Mus musculus ATP synthase peripheral stalk subunit F6, mitochondrial (Atp5pf) [P97450] (entries 1 to 224 of 449)

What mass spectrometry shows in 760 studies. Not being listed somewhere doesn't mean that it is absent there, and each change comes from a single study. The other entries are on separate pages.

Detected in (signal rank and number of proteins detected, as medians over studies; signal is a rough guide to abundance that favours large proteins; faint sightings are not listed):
* right ventricle	rank 80 of 4800 (4 studies, 59 to 160)
* intestine	rank 140 of 7600 (3 studies, 71 to 690)
* hematopoietic progenitor cells	rank 140 of 6600 (1 study)
* splenic red pulp macrophages	rank 140 of 6400 (1 study)
* liver-recruited macrophages	rank 120 of 4600 (1 study)
* left ventricle	rank 130 of 4700 (6 studies, 77 to 530)
* intestinal epithelial cells	rank 160 of 7300 (1 study)
* Renca cells	rank 62 of 920 (1 study)
* mast cells	rank 170 of 6600 (1 study)
* cardiomyocytes	rank 130 of 3400 (4 studies, 66 to 490)
* Purkinje cells	rank 120 of 2600 (1 study)
* small intestine	rank 180 of 6000 (2 studies, 110 to 260)
* C2C12 myotubes	rank 150 of 3800 (3 studies, 130 to 580)
* heart left ventricle	rank 140 of 2900 (7 studies, 27 to 2000)
* heart	rank 150 of 3400 (37 studies, middle half 77 to 230)
* large intestine	rank 230 of 7300 (1 study)
* glomerulus	rank 170 of 4200 (5 studies, 160 to 2100)
* gastrocnemius muscle	rank 160 of 3400 (5 studies, 120 to 510)
* renal proximal tubule cells	rank 130 of 2000 (1 study)
* kidney abscess (Mus musculus with Staphylococcus aureus)	rank 130 of 2100 (1 study)
* pancreatic cancer cells	rank 250 of 7100 (1 study)
* stomach	rank 270 of 7700 (3 studies, 190 to 320)
* hepatocytes	rank 190 of 3600 (6 studies, 28 to 4100)
* left atrium	rank 240 of 5300 (2 studies, 190 to 290)
* skeletal muscle	rank 180 of 3000 (16 studies, middle half 130 to 330)
* muscle-tendon junction	rank 190 of 3400 (1 study)
* right atrium	rank 250 of 5500 (2 studies, 220 to 270)
* kidney cortex	rank 150 of 1700 (2 studies, 42 to 250)
* soleus muscle	rank 190 of 2700 (9 studies, middle half 120 to 650)
* peritoneal macrophages	rank 300 of 6800 (1 study)
* muscle	rank 220 of 3500 (2 studies, 200 to 230)
* gonadal adipose tissue	rank 290 of 6400 (1 study)
* kidney	rank 260 of 5100 (25 studies, middle half 170 to 860)
* tibialis anterior muscle	rank 170 of 2000 (3 studies, 120 to 1700)
* abscess interface (Mus musculus with Staphylococcus aureus)	rank 190 of 2200 (1 study)
* gonadal white adipocytes	rank 360 of 7600 (1 study)
* cardiac outflow tract	rank 350 of 6200 (1 study)
* intestinal smooth muscle	rank 140 of 960 (1 study)
* small cell lung cancer cells	rank 350 of 5700 (1 study)
* brain endothelial cells	rank 320 of 4900 (4 studies, 130 to 590)
* GT1-7 cells	rank 280 of 3700 (1 study)
* hypothalamus	rank 330 of 5000 (8 studies, middle half 260 to 460)
* ventral tegmental area	rank 260 of 3200 (1 study)
* quadriceps muscle	rank 260 of 3100 (3 studies, 140 to 320)
* heart infarct border zone	rank 260 of 2900 (1 study)
* prostate	rank 260 of 3100 (2 studies, 210 to 310)
* pelvis	rank 390 of 6100 (1 study)
* cerebral cortex	rank 360 of 5000 (13 studies, middle half 170 to 710)
* colon enterocytes	rank 200 of 1500 (1 study)
* astrocytes	rank 420 of 6800 (2 studies, 46 to 790)
* microglia	rank 390 of 6000 (7 studies, 120 to 2700)
* motor cortex	rank 240 of 2100 (1 study)
* cortical neurons	rank 370 of 5200 (8 studies, middle half 280 to 1200)
* colon absorptive progenitor cells	rank 210 of 1600 (1 study)
* pancreatic islets	rank 390 of 5500 (5 studies, 250 to 780)
* femur	rank 320 of 3700 (2 studies, 290 to 350)
* peritoneal mast cells	rank 360 of 4700 (1 study)
* colon epithelium (Mus musculus with Citrobacter rodentium)	rank 420 of 6300 (1 study)
* lung adenocarcinoma cells	rank 410 of 5500 (1 study)
* diaphragm	rank 430 of 6100 (1 study)
* intestinal organoids	rank 370 of 4600 (3 studies, 360 to 920)
* cerebellum	rank 330 of 3400 (11 studies, middle half 190 to 380)
* mixed forebrain culture	rank 330 of 3300 (1 study)
* liver	rank 390 of 4800 (82 studies, middle half 210 to 730)
* intestinal villus	rank 180 of 1000 (1 study)
* peritoneal exudate cells	rank 400 of 4700 (1 study)
* brain	rank 400 of 4700 (42 studies, middle half 260 to 960)
* jejunum	rank 400 of 4500 (4 studies, 270 to 2700)
* cortex	rank 300 of 2500 (5 studies, 150 to 520)
* flexor digitorum brevis muscle	rank 250 of 1700 (1 study)
* spinal cord	rank 350 of 3300 (5 studies, 250 to 3000)
* spleen T cells	rank 360 of 3300 (1 study)
* striatum	rank 420 of 4600 (8 studies, middle half 320 to 550)
* 3T3-L1 adipocytes	rank 350 of 3000 (1 study)
* hippocampus	rank 420 of 4200 (42 studies, middle half 240 to 790)
* submandibular gland	rank 410 of 3900 (1 study)
* retina	rank 360 of 3000 (9 studies, middle half 320 to 940)
* forearm bone	rank 530 of 6400 (1 study)
* primary myoblasts	rank 470 of 5000 (2 studies, 440 to 500)
* pancreatic epithelial cells	rank 490 of 5400 (1 study)
* colon crypt stem cells	rank 270 of 1600 (1 study)
* heart endothelial cells	rank 200 of 820 (1 study)
* activated splenocytes	rank 480 of 5000 (1 study)
* cortico-hippocampal neurons	rank 420 of 3800 (1 study)
* activated T cells	rank 330 of 2300 (1 study)
* sublingual gland	rank 430 of 3900 (1 study)
* neural retina	rank 540 of 6200 (2 studies, 310 to 780)
* circle of Willis	rank 440 of 4000 (1 study)
* skeletal muscle fibers	rank 250 of 1200 (2 studies, 96 to 400)
* blood basophils	rank 430 of 3700 (1 study)
* cortical GFP-negative cells	rank 440 of 3900 (2 studies, 400 to 490)
* colon epithelial cells	rank 550 of 5800 (4 studies, 120 to 950)
* Hoxb8 progenitor cells	rank 500 of 4800 (1 study)
* Paneth cells (Mus musculus with Salmonella enterica)	rank 490 of 4600 (1 study)
* colon secretory progenitor cells	rank 250 of 1100 (1 study)
* bone marrow-derived dendritic cells (Mus musculus with Murine coronavirus)	rank 370 of 2600 (1 study)
* spinal cord stem cell cultures	rank 670 of 7700 (1 study)
* Pfa1 cells	rank 490 of 4100 (1 study)
* Hepa 1-6 cells	rank 680 of 7800 (1 study)
* embryonic cerebral cortex	rank 610 of 6200 (2 studies, 540 to 690)
* thymus	rank 700 of 7800 (3 studies, 610 to 1500)
* blood progenitor cells	rank 720 of 8300 (1 study)
* pancreatic beta cells	rank 410 of 2700 (2 studies, 84 to 740)
* kidney tubules	rank 620 of 6100 (2 studies, 200 to 1000)
* cecum	rank 520 of 4200 (1 study)
* Paneth cells	rank 540 of 4600 (1 study)
* bone marrow-derived macrophages (Mus musculus with Mycobacterium avium)	rank 370 of 2100 (1 study)
* aorta	rank 480 of 3600 (5 studies, 350 to 720)
* suprachiasmatic nucleus	rank 320 of 1500 (1 study)
* Hoxb8-derived neutrophils	rank 520 of 3900 (1 study)
* Neuro-2a cells	rank 490 of 3500 (3 studies, 280 to 580)
* colon	rank 520 of 3800 (8 studies, middle half 290 to 650)
* trachea	rank 300 of 1300 (1 study)
* seminal vesicle	rank 200 of 560 (1 study)
* sperm	rank 560 of 4200 (3 studies, 360 to 1500)
* intestinal crypt (Paneth cell-enriched)	rank 270 of 1000 (1 study)
* lung fibroblasts	rank 740 of 7100 (1 study)
* LSK hematopoietic stem and progenitor cells	rank 340 of 1500 (1 study)
* Hoxb8-derived macrophages	rank 640 of 5100 (2 studies, 490 to 800)
* rectus femoris muscle	rank 470 of 2700 (1 study)
* granulosa cells	rank 510 of 3200 (1 study)
* bone marrow-derived dendritic cells	rank 490 of 2900 (2 studies, 300 to 680)
* Y1 cells	rank 540 of 3400 (1 study)
* cochlea	rank 340 of 1300 (1 study)
* neural progenitor cells	rank 600 of 4000 (2 studies, 570 to 630)
* kidney glomerulus	rank 890 of 8800 (1 study)
* BV-2 cells	rank 740 of 6000 (5 studies, 480 to 1400)
* mIMCD-3 cells	rank 680 of 5100 (2 studies, 260 to 1100)
* reprogrammed hepatocytes	rank 590 of 3800 (1 study)
* MIN6 cells	rank 720 of 5600 (2 studies, 340 to 1100)
* osteoclasts	rank 560 of 3400 (1 study)
* spleen	rank 860 of 7800 (8 studies, middle half 560 to 1900)
* blastocyst	rank 640 of 4300 (4 studies, 380 to 2400)
* lung	rank 750 of 5800 (17 studies, middle half 560 to 1500)
* glomeruli	rank 980 of 9700 (1 study)
* primary neurons	rank 300 of 900 (1 study)
* type II pneumocytes	rank 410 of 1600 (1 study)
* dorsal root ganglion	rank 900 of 7900 (3 studies, 650 to 960)
* T cells	rank 800 of 6100 (3 studies, 460 to 2100)
* colon tuft cells	rank 290 of 830 (1 study)
* olfactory bulb	rank 580 of 3200 (2 studies, 290 to 870)
* thalamus	rank 740 of 5200 (2 studies, 400 to 1100)
* calvaria	rank 700 of 4600 (1 study)
* primary hepatocytes	rank 730 of 4900 (2 studies, 17 to 1400)
* nucleus accumbens	rank 440 of 1700 (4 studies, 190 to 3400)
* immortalized bone marrow-derived macrophages	rank 710 of 4400 (5 studies, 440 to 2200)
* preosteoclasts	rank 800 of 5600 (1 study)
* round spermatids	rank 840 of 6100 (2 studies, 480 to 1200)
* ventral mesencephalon	rank 420 of 1500 (1 study)
* kidney medullary cells	rank 710 of 4200 (1 study)
* pancreas	rank 920 of 7000 (3 studies, 64 to 1200)
* hematopoietic stem cells	rank 440 of 1500 (3 studies, 390 to 780)
* hippocampal CA pyramidal cell layer	rank 700 of 3800 (1 study)
* NCU10K cells	rank 680 of 3600 (1 study)
* neural stem cells	rank 690 of 3600 (4 studies, 520 to 3700)
* spermatogonia	rank 890 of 5900 (2 studies, 790 to 990)
* subcutaneous white adipose tissue	rank 900 of 6100 (3 studies, 290 to 1800)
* medial forebrain bundle	rank 440 of 1500 (1 study)
* J774A.1 cells (Mus musculus with Mycobacterium smegmatis)	rank 240 of 430 (1 study)
* embryonic fibroblasts	rank 900 of 5900 (22 studies, middle half 600 to 1400)
* pericytes	rank 840 of 5000 (1 study)
* corpus callosum	rank 850 of 5100 (2 studies, 340 to 1400)
* liver sinusoidal endothelial cells	rank 960 of 6500 (1 study)
* cardiac endothelial cells	rank 550 of 2100 (1 study)
* full-grown oocytes	rank 560 of 2200 (1 study)
* intestinal juice	rank 230 of 360 (1 study)
* oocytes and preimplantation embryos	rank 610 of 2600 (1 study)
* somites	rank 1000 of 7500 (1 study)
* CD8+ T cells	rank 990 of 6600 (11 studies, middle half 720 to 1200)
* embryonic stem cells	rank 860 of 5000 (25 studies, middle half 620 to 1700)
* forebrain	rank 840 of 4700 (2 studies, 640 to 1000)
* colonic mucus	rank 480 of 1500 (1 study)
* bone marrow pro/pre-B cells	rank 800 of 4200 (1 study)
* small intestine epithelium	rank 810 of 4200 (2 studies, 150 to 1500)
* fetal liver HSPCs	rank 760 of 3800 (1 study)
* embryonic heart ventricle	rank 280 of 500 (1 study)
* cerebral microvessels	rank 600 of 2300 (1 study)
* skin fibroblasts	rank 930 of 5400 (1 study)
* Hoxb8-FL cells	rank 650 of 2600 (1 study)
* prefrontal cortex	rank 1000 of 6200 (3 studies, 600 to 3400)
* lung neutrophils	rank 790 of 3800 (1 study)
* BMA3.1A7 cells	rank 960 of 5500 (1 study)
* lens	rank 720 of 3200 (1 study)
* triceps brachii muscle	rank 580 of 2000 (1 study)
* fibroblasts	rank 1000 of 6400 (2 studies, 740 to 1300)
* iKras PDAC cells	rank 930 of 5100 (1 study)
* ileum	rank 520 of 1600 (3 studies, 170 to 1600)
* embryo	rank 970 of 5400 (2 studies, 830 to 1100)
* caudate putamen	rank 510 of 1500 (1 study)
* MutuDC cells	rank 1100 of 6400 (1 study)
* intestinal crypts	rank 830 of 3800 (2 studies, 540 to 1100)
* pluripotent stem cells	rank 1100 of 7000 (1 study)
* bEnd.3 cells	rank 1000 of 5300 (2 studies, 990 to 1000)
* alveolar type 2 cells	rank 840 of 3700 (1 study)
* gonadal white adipose tissue	rank 450 of 1000 (1 study)
* 1-cell embryo	rank 700 of 2500 (1 study)
* reticulocytes	rank 630 of 1900 (1 study)
* bone marrow neutrophils	rank 880 of 3700 (2 studies, 660 to 1100)
* anterior presomitic mesoderm	rank 1300 of 7500 (1 study)
* NIH-3T3 cells	rank 1000 of 4900 (7 studies, 640 to 2700)
* splenic CD4+ T cells	rank 600 of 1700 (1 study)
* head	rank 1100 of 5800 (1 study)
* tendon	rank 800 of 3000 (2 studies, 360 to 1200)
* aortic arch	rank 650 of 1900 (2 studies, 640 to 670)
* muscle stem cells	rank 1100 of 5900 (2 studies, 76 to 2200)
* dentate gyrus granule cell layer	rank 910 of 3700 (1 study)
* skin	rank 780 of 2700 (3 studies, 420 to 860)
* AML12 cells	rank 950 of 4100 (3 studies, 680 to 2200)
* posterior presomitic mesoderm	rank 1300 of 7400 (1 study)
* naive CD4+ T cells	rank 840 of 3100 (1 study)
* RAW264.7 cells	rank 1100 of 4900 (5 studies, 240 to 2500)
* dentate gyrus	rank 960 of 3800 (2 studies, 280 to 1600)
* bone marrow	rank 800 of 2600 (3 studies, 510 to 1000)
* preCFU-E bone marrow progenitors	rank 1000 of 4400 (1 study)
* oocytes	rank 930 of 3600 (3 studies, 690 to 1700)
* spinal cord neural stem cells	rank 1200 of 5400 (1 study)
* cultured hippocampal neurons	rank 1100 of 4400 (1 study)
* Ba/F3 cells	rank 1200 of 4900 (3 studies, 850 to 1400)
* CD4+ T cells	rank 1300 of 6600 (8 studies, middle half 750 to 3700)
* hippocampal neurons	rank 1500 of 8000 (1 study)
* ileum (Mus musculus with Schistosoma mansoni)	rank 550 of 1100 (1 study)
* brown adipose tissue	rank 1100 of 4300 (7 studies, 700 to 3400)
* MII oocytes	rank 1200 of 5200 (3 studies, 1100 to 3300)
* spermatocytes	rank 1400 of 7000 (1 study)